YKL063C (Uncharacterized protein YKL063C), Saccharomyces cerevisiae

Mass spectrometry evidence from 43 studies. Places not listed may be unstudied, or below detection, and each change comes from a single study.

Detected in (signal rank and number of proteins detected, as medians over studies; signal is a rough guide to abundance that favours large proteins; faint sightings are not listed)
* colonies	no. 1500 of 2500 (1 study)
* cultured cells	no. 1900 of 3700 (37 studies, middle half 1500 to 2300)

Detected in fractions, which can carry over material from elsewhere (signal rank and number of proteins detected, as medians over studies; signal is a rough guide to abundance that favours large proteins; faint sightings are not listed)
* cultured cells, 24,000 g pellet	no. 340 of 3400 (1 study)
* cultured cells, 12,000 g pellet	no. 410 of 3600 (1 study)
* cultured cells, 78,000 g pellet	no. 530 of 2800 (1 study)
* cultured cells, carbonate-washed membranes	no. 720 of 2900 (1 study)
* cultured cells, 6,000 g pellet	no. 1100 of 4000 (1 study)

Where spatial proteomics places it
* Golgi apparatus	yeast cells

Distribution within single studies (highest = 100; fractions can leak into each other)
* fractions of cultured cells: carbonate-washed membranes 100, ER membranes, Rtn1 immunoisolation 60, crude membranes 41, whole 13
* fractions of cultured cells: 24,000 g pellet 100, 12,000 g pellet 83, 78,000 g pellet 42, 6,000 g pellet 32, down to cytosol 18

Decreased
* 37 °C for 30 min then recovery at 25 °C vs 25 °C [soluble fraction of Saccharomyces cerevisiae cultures]: 6.6-fold (n=3)
* 42 °C for 30 min then recovery at 25 °C vs 25 °C [soluble fraction of Saccharomyces cerevisiae cultures]: 6.5-fold (n=3)
* Zeocin vs untreated, in wild-type cells [chromatin fraction of alpha-factor G1-arrested Saccharomyces cerevisiae cells]: 1.4-fold (n=3)
* desiccated and rehydrated soluble fraction vs total lysate [clarified lysate of Saccharomyces cerevisiae BY4742 cells from log-phase culture]: 1.5-fold (n=3)

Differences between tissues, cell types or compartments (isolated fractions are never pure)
* Elo3-isolated ER membranes vs whole cell lysate [Saccharomyces cerevisiae cells expressing Elo3 bait grown in SCD complete medium]: 12-fold higher (n=3)
* Rtn1-isolated ER membranes vs whole cell lysate [Saccharomyces cerevisiae cells expressing Rtn1 bait grown in SCD complete medium]: 13-fold higher (n=3)